**VIT_01s0150g00190, Uncharacterized protein in Vitis vinifera**

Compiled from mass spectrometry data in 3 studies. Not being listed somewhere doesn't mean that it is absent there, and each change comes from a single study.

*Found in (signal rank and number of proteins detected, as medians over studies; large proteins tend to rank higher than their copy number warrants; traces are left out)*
- leaf petiole (Vitis vinifera with Grapevine red blotch virus) [#320 of 4000 (1 study)]
- leaf petiole [#340 of 3900 (1 study)]
- young leaf (Vitis vinifera with Grapevine red blotch virus) [#300 of 2400 (1 study)]
- young leaf [#340 of 2400 (1 study)]
- berry skin [#230 of 1000 (1 study)]
- berry skin (Vitis vinifera with Vitis berlandieri with Vitis riparia) [#250 of 1000 (1 study)]
- berry skin (Vitis vinifera with Vitis labrusca) [#230 of 820 (1 study)]
- leaf (Vitis vinifera with Grapevine red blotch virus) [#500 of 3000 (1 study)]
- leaf [#550 of 2900 (1 study)]

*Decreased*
- berry mesocarp of Niagara Rosada grapevine; veraison vs pre-veraison: 3.9-fold (n=3)
- berry mesocarp of Niagara Rosada grapevine; post-veraison vs pre-veraison: 4.2-fold (n=3)